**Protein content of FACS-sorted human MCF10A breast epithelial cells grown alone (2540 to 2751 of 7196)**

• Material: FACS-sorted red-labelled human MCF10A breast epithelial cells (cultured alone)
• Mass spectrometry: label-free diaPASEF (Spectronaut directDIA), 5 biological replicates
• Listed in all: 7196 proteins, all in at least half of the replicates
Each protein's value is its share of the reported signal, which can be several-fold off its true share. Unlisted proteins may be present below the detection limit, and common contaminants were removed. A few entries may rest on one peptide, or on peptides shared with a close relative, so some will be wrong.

| gene name | description | amount (ppm) | detected in |
| --- | --- | --- | --- |
| GDA | Guanine deaminase | 54 | 5/5 |
| NLE1 | Notchless protein homolog 1 | 54 | 5/5 |
| SUN1 | SUN domain-containing protein 1 | 54 | 5/5 |
| SDE2 | Splicing regulator SDE2 | 54 | 5/5 |
| HIGD1A | HIG1 domain family member 1A, mitochondrial | 54 | 5/5 |
| LUZP1 | Leucine zipper protein 1 | 54 | 5/5 |
| NAA25 | N-alpha-acetyltransferase 25, NatB auxiliary subunit | 54 | 5/5 |
| RAD21 | Double-strand-break repair protein rad21 homolog | 54 | 5/5 |
| NSUN4 | 5-cytosine rRNA methyltransferase NSUN4 | 54 | 5/5 |
| MRPL50 | Large ribosomal subunit protein mL50 | 54 | 5/5 |
| TAP2 | Antigen peptide transporter 2 | 54 | 5/5 |
| ADI1 | Acireductone dioxygenase | 54 | 5/5 |
| COX7A2 | Cytochrome c oxidase subunit 7A2, mitochondrial | 54 | 5/5 |
| SRC | Proto-oncogene tyrosine-protein kinase Src | 53 | 5/5 |
| BAIAP2 | BAR/IMD domain-containing adapter protein 2 | 53 | 5/5 |
| ATP13A1 | Endoplasmic reticulum transmembrane helix translocase | 53 | 5/5 |
| RIC8A | Chaperone Ric-8A | 53 | 5/5 |
| ATP6V0A1 | V-type proton ATPase 116 kDa subunit a 1 | 53 | 5/5 |
| IGF2BP3 | Insulin-like growth factor 2 mRNA-binding protein 3 | 53 | 5/5 |
| NCEH1 | Neutral cholesterol ester hydrolase 1 | 53 | 5/5 |
| COX20 | Cytochrome c oxidase assembly protein COX20, mitochondrial | 53 | 5/5 |
| PSMF1 | Proteasome inhibitor PI31 subunit | 53 | 5/5 |
| LGALS8 | Galectin-8 | 53 | 5/5 |
| UTP3 | Something about silencing protein 10 | 53 | 5/5 |
| MRPL14 | Large ribosomal subunit protein uL14m | 53 | 5/5 |
| CZIB | CXXC motif containing zinc binding protein | 53 | 5/5 |
| BDH2 | Dehydrogenase/reductase SDR family member 6 | 53 | 5/5 |
| MEAK7 | MTOR-associated protein MEAK7 | 53 | 5/5 |
| DNAJC10 | DnaJ homolog subfamily C member 10 | 53 | 5/5 |
| CBX1 | Chromobox protein homolog 1 | 53 | 5/5 |
| METTL1 | tRNA (guanine-N(7)-)-methyltransferase | 53 | 5/5 |
| DHTKD1 | 2-oxoadipate dehydrogenase complex component E1 | 53 | 5/5 |
| CASP3 | Caspase-3 | 53 | 5/5 |
| CNOT2 | CCR4-NOT transcription complex subunit 2 | 53 | 5/5 |
| THUMPD3 | tRNA (guanine(6)-N(2))-methyltransferase THUMP3 | 53 | 5/5 |
| EIF1B | Eukaryotic translation initiation factor 1b | 53 | 5/5 |
| NT5E | 5'-nucleotidase | 53 | 5/5 |
| SUMF2 | Inactive C-alpha-formylglycine-generating enzyme 2 | 53 | 5/5 |
| CLCC1 | Chloride channel CLIC-like protein 1 | 53 | 5/5 |
| TXLNG | Gamma-taxilin | 53 | 5/5 |
| SDF4 | 45 kDa calcium-binding protein | 53 | 5/5 |
| CPS1 | Carbamoyl-phosphate synthase [ammonia], mitochondrial | 52 | 5/5 |
| CPSF3 | Cleavage and polyadenylation specificity factor subunit 3 | 52 | 5/5 |
| RDH13 | Retinol dehydrogenase 13 | 52 | 5/5 |
| CD46 | Membrane cofactor protein | 52 | 5/5 |
| SH3BGRL | Adapter SH3BGRL | 52 | 5/5 |
| ECI2 | Enoyl-CoA delta isomerase 2 | 52 | 5/5 |
| LGALS3BP | Galectin-3-binding protein | 52 | 5/5 |
| MOCOS | Molybdenum cofactor sulfurase | 52 | 5/5 |
| COQ6 | Ubiquinone biosynthesis monooxygenase COQ6, mitochondrial | 52 | 5/5 |
| GSN | Gelsolin | 52 | 5/5 |
| NADK2 | NAD kinase 2, mitochondrial | 52 | 5/5 |
| LLPH | Protein LLP homolog | 52 | 5/5 |
| LCLAT1 | Lysocardiolipin acyltransferase 1 | 52 | 5/5 |
| PPP2R5A | Serine/threonine-protein phosphatase 2A 56 kDa regulatory subunit alpha isoform | 52 | 5/5 |
| TMEM165 | Putative divalent cation/proton antiporter TMEM165 | 52 | 5/5 |
| KLC2 | Kinesin light chain 2 | 52 | 5/5 |
| CYB5A | Cytochrome b5 | 52 | 5/5 |
| OGFR | Opioid growth factor receptor | 52 | 5/5 |
| MECR | Enoyl-[acyl-carrier-protein] reductase, mitochondrial | 52 | 5/5 |
| HAX1 | HCLS1-associated protein X-1 | 52 | 5/5 |
| MRPS24 | Small ribosomal subunit protein uS3m | 52 | 5/5 |
| TRAPPC4 | Trafficking protein particle complex subunit 4 | 52 | 5/5 |
| TXNRD2 | Thioredoxin reductase 2, mitochondrial | 52 | 5/5 |
| SKIC2 | Superkiller complex protein 2 | 52 | 5/5 |
| MYO1E | Unconventional myosin-Ie | 52 | 5/5 |
| CDC37L1 | Hsp90 co-chaperone Cdc37-like 1 | 52 | 5/5 |
| SLC43A3 | Equilibrative nucleobase transporter 1 | 52 | 5/5 |
| PCYT2 | Ethanolamine-phosphate cytidylyltransferase | 52 | 5/5 |
| LYPLA2 | Acyl-protein thioesterase 2 | 52 | 5/5 |
| CCDC71 | Coiled-coil domain-containing protein 71 | 52 | 5/5 |
| MAPK9 | Mitogen-activated protein kinase 9 | 52 | 5/5 |
| SMPD4 | Sphingomyelin phosphodiesterase 4 | 52 | 5/5 |
| ATG7 | Ubiquitin-like modifier-activating enzyme ATG7 | 52 | 5/5 |
| ZPR1 | Zinc finger protein ZPR1 | 52 | 5/5 |
| MST1R | Macrophage-stimulating protein receptor | 52 | 5/5 |
| DIMT1 | Dimethyladenosine transferase | 52 | 5/5 |
| RAB13 | Ras-related protein Rab-13 | 52 | 5/5 |
| DYNLL1 | Dynein light chain 1, cytoplasmic | 52 | 5/5 |
| ARL6IP4 | ADP-ribosylation factor-like protein 6-interacting protein 4 | 52 | 5/5 |
| MRPL27 | Large ribosomal subunit protein bL27m | 51 | 5/5 |
| TSC2 | Tuberin | 51 | 5/5 |
| NOP53 | Ribosome biogenesis protein NOP53 | 51 | 5/5 |
| PHC2 | Polyhomeotic-like protein 2 | 51 | 5/5 |
| MRPL18 | Large ribosomal subunit protein uL18m | 51 | 5/5 |
| SENP3 | Sentrin-specific protease 3 | 51 | 5/5 |
| TRUB1 | Pseudouridylate synthase TRUB1 | 51 | 5/5 |
| TNFAIP8 | Tumor necrosis factor alpha-induced protein 8 | 51 | 5/5 |
| ATG3 | Ubiquitin-like-conjugating enzyme ATG3 | 51 | 5/5 |
| QTRT1 | Queuine tRNA-ribosyltransferase catalytic subunit 1 | 51 | 5/5 |
| MSMO1 | Methylsterol monooxygenase 1 | 51 | 5/5 |
| CC2D1A | Coiled-coil and C2 domain-containing protein 1A | 51 | 5/5 |
| DOCK5 | Dedicator of cytokinesis protein 5 | 51 | 5/5 |
| COA6 | Cytochrome c oxidase assembly factor 6 homolog | 51 | 5/5 |
| ATP6V1D | V-type proton ATPase subunit D | 51 | 5/5 |
| ZC3H14 | Zinc finger CCCH domain-containing protein 14 | 51 | 5/5 |
| NEDD4 | E3 ubiquitin-protein ligase NEDD4 | 51 | 5/5 |
| POP1 | Ribonucleases P/MRP protein subunit POP1 | 51 | 5/5 |
| NEDD8 | Ubiquitin-like protein NEDD8 | 51 | 5/5 |
| SEPTIN10 | Septin-10 | 51 | 5/5 |
| WDR70 | WD repeat-containing protein 70 | 51 | 5/5 |
| TPMT | Thiopurine S-methyltransferase | 51 | 5/5 |
| FMC1 | Protein FMC1 homolog | 50 | 5/5 |
| STAG2 | Cohesin subunit SA-2 | 50 | 5/5 |
| MACROD1 | ADP-ribose glycohydrolase MACROD1 | 50 | 5/5 |
| TMED1 | Transmembrane emp24 domain-containing protein 1 | 50 | 5/5 |
| ACAA1 | 3-ketoacyl-CoA thiolase, peroxisomal | 50 | 5/5 |
| PDXDC1 | Pyridoxal-dependent decarboxylase domain-containing protein 1 | 50 | 5/5 |
| DDX10 | Probable ATP-dependent RNA helicase DDX10 | 50 | 5/5 |
| SRP9 | Signal recognition particle 9 kDa protein | 50 | 5/5 |
| LYRM4 | LYR motif-containing protein 4 | 50 | 5/5 |
| UBE2D1 | Ubiquitin-conjugating enzyme E2 D1 | 50 | 5/5 |
| URI1 | Unconventional prefoldin RPB5 interactor 1 | 50 | 5/5 |
| NHLRC2 | NHL repeat-containing protein 2 | 50 | 5/5 |
| PRRC1 | Protein PRRC1 | 50 | 5/5 |
| SMARCC2 | SWI/SNF complex subunit SMARCC2 | 50 | 5/5 |
| LUC7L3 | Luc7-like protein 3 | 50 | 5/5 |
| LMAN2L | VIP36-like protein | 50 | 5/5 |
| FRG1 | Protein FRG1 | 50 | 5/5 |
| GOPC | Golgi-associated PDZ and coiled-coil motif-containing protein | 50 | 5/5 |
| UCHL3 | Ubiquitin carboxyl-terminal hydrolase isozyme L3 | 50 | 5/5 |
| BCL10 | B-cell lymphoma/leukemia 10 | 50 | 5/5 |
| UBR2 | E3 ubiquitin-protein ligase UBR2 | 50 | 5/5 |
| STAT6 | Signal transducer and activator of transcription 6 | 50 | 5/5 |
| CGAS | Cyclic GMP-AMP synthase | 50 | 5/5 |
| NDUFA2 | NADH dehydrogenase [ubiquinone] 1 alpha subcomplex subunit 2 | 50 | 5/5 |
| GNL1 | Guanine nucleotide-binding protein-like 1 | 50 | 5/5 |
| LSR | Lipolysis-stimulated lipoprotein receptor | 50 | 5/5 |
| CDC123 | Translation initiation factor eIF2 assembly protein | 50 | 5/5 |
| ITPRID2 | Protein ITPRID2 | 50 | 5/5 |
| DR1 | Protein Dr1 | 50 | 5/5 |
| MEPCE | 7SK snRNA methylphosphate capping enzyme | 50 | 5/5 |
| WDR26 | WD repeat-containing protein 26 | 50 | 5/5 |
| OSTF1 | Osteoclast-stimulating factor 1 | 50 | 5/5 |
| DCAF8 | DDB1- and CUL4-associated factor 8 | 50 | 5/5 |
| UFC1 | Ubiquitin-fold modifier-conjugating enzyme 1 | 50 | 5/5 |
| FTO | Alpha-ketoglutarate-dependent dioxygenase FTO | 50 | 5/5 |
| MRPL23 | Large ribosomal subunit protein uL23m | 50 | 5/5 |
| GNL2 | Nucleolar GTP-binding protein 2 | 50 | 5/5 |
| PQBP1 | Polyglutamine-binding protein 1 | 50 | 5/5 |
| TUBG1 | Tubulin gamma-1 chain | 50 | 5/5 |
| YIPF5 | Protein YIPF5 | 50 | 5/5 |
| TIGAR | Fructose-2,6-bisphosphatase TIGAR | 50 | 5/5 |
| PCSK7 | Proprotein convertase subtilisin/kexin type 7 | 50 | 5/5 |
| ECHDC3 | Enoyl-CoA hydratase domain-containing protein 3, mitochondrial | 49 | 5/5 |
| MAP7 | Ensconsin | 49 | 5/5 |
| STXBP3 | Syntaxin-binding protein 3 | 49 | 5/5 |
| DDX52 | Probable ATP-dependent RNA helicase DDX52 | 49 | 5/5 |
| FOXRED1 | FAD-dependent oxidoreductase domain-containing protein 1 | 49 | 5/5 |
| STK24 | Serine/threonine-protein kinase 24 | 49 | 5/5 |
| P3H1 | Prolyl 3-hydroxylase 1 | 49 | 5/5 |
| SDAD1 | Protein SDA1 homolog | 49 | 5/5 |
| ASCC1 | Activating signal cointegrator 1 complex subunit 1 | 49 | 5/5 |
| SNAP29 | Synaptosomal-associated protein 29 | 49 | 5/5 |
| TRIP11 | Thyroid receptor-interacting protein 11 | 49 | 5/5 |
| IBA57 | Iron-sulfur cluster assembly factor IBA57, mitochondrial | 49 | 5/5 |
| UBXN7 | UBX domain-containing protein 7 | 49 | 5/5 |
| MYH1 | Myosin-1 | 49 | 5/5 |
| TAX1BP3 | Tax1-binding protein 3 | 49 | 5/5 |
| YY1 | Transcriptional repressor protein YY1 | 49 | 5/5 |
| PBLD | Phenazine biosynthesis-like domain-containing protein | 49 | 4/5 |
| PSME4 | Proteasome activator complex subunit 4 | 49 | 5/5 |
| MPDZ | Multiple PDZ domain protein | 49 | 5/5 |
| KLHDC4 | Kelch domain-containing protein 4 | 49 | 5/5 |
| BCL2L13 | Bcl-2-like protein 13 | 49 | 5/5 |
| ALDH16A1 | Aldehyde dehydrogenase family 16 member A1 | 49 | 5/5 |
| UTRN | Utrophin | 49 | 5/5 |
| RPP30 | Ribonuclease P protein subunit p30 | 49 | 5/5 |
| BRCC3 | Lys-63-specific deubiquitinase BRCC36 | 49 | 5/5 |
| GNAS | Guanine nucleotide-binding protein G(s) subunit alpha isoforms short | 49 | 5/5 |
| DERPC | Decreased expression in renal and prostate cancer protein | 49 | 5/5 |
| POGLUT1 | Protein O-glucosyltransferase 1 | 49 | 5/5 |
| BLVRB | Flavin reductase (NADPH) | 48 | 5/5 |
| SLX9 | Ribosome biogenesis protein SLX9 homolog | 48 | 5/5 |
| HTRA2 | Serine protease HTRA2, mitochondrial | 48 | 5/5 |
| TMED3 | Transmembrane emp24 domain-containing protein 3 | 48 | 5/5 |
| CISD1 | CDGSH iron-sulfur domain-containing protein 1 | 48 | 5/5 |
| CSNK1D | Casein kinase I isoform delta | 48 | 5/5 |
| NMD3 | 60S ribosomal export protein NMD3 | 48 | 5/5 |
| FAM210A | Protein FAM210A | 48 | 5/5 |
| ACTR5 | Actin-related protein 5 | 48 | 5/5 |
| ISCU | Iron-sulfur cluster assembly enzyme ISCU | 48 | 5/5 |
| NCBP3 | Nuclear cap-binding protein subunit 3 | 48 | 5/5 |
| LPIN1 | Phosphatidate phosphatase LPIN1 | 48 | 5/5 |
| CCDC86 | Coiled-coil domain-containing protein 86 | 48 | 5/5 |
| GRB2 | Growth factor receptor-bound protein 2 | 48 | 5/5 |
| CLCA2 | Calcium-activated chloride channel regulator 2 | 48 | 5/5 |
| QRICH1 | Transcriptional regulator QRICH1 | 48 | 5/5 |
| MTX2 | Metaxin-2 | 48 | 5/5 |
| CIRBP | Cold-inducible RNA-binding protein | 48 | 5/5 |
| COPS8 | COP9 signalosome complex subunit 8 | 48 | 5/5 |
| PAFAH1B3 | Platelet-activating factor acetylhydrolase IB subunit alpha1 | 48 | 5/5 |
| RWDD1 | RWD domain-containing protein 1 | 48 | 5/5 |
| TFB1M | Dimethyladenosine transferase 1, mitochondrial | 48 | 5/5 |
| CTR9 | RNA polymerase-associated protein CTR9 homolog | 48 | 5/5 |
| ARGLU1 | Arginine and glutamate-rich protein 1 | 48 | 5/5 |
| UBE2E1 | Ubiquitin-conjugating enzyme E2 E1 | 48 | 5/5 |
| INTS13 | Integrator complex subunit 13 | 48 | 5/5 |
| MIA2 | Melanoma inhibitory activity protein 2 | 48 | 5/5 |
| RNMT | mRNA cap guanine-N(7) methyltransferase | 48 | 5/5 |
| CCDC47 | PAT complex subunit CCDC47 | 48 | 5/5 |
| VPS13C | Intermembrane lipid transfer protein VPS13C | 48 | 5/5 |
| TRAPPC3 | Trafficking protein particle complex subunit 3 | 48 | 5/5 |
| ZNF638 | Zinc finger protein 638 | 48 | 5/5 |
| PIK3C2A | Phosphatidylinositol 4-phosphate 3-kinase C2 domain-containing subunit alpha | 48 | 5/5 |
| MSRB2 | Methionine-R-sulfoxide reductase B2, mitochondrial | 48 | 5/5 |
| PPT1 | Palmitoyl-protein thioesterase 1 | 47 | 5/5 |
| TBC1D15 | TBC1 domain family member 15 | 47 | 5/5 |
| AIFM2 | Ferroptosis suppressor protein 1 | 47 | 5/5 |
| VPS45 | Vacuolar protein sorting-associated protein 45 | 47 | 5/5 |
| UBA5 | Ubiquitin-like modifier-activating enzyme 5 | 47 | 5/5 |
| COQ8A | Atypical kinase COQ8A, mitochondrial | 47 | 5/5 |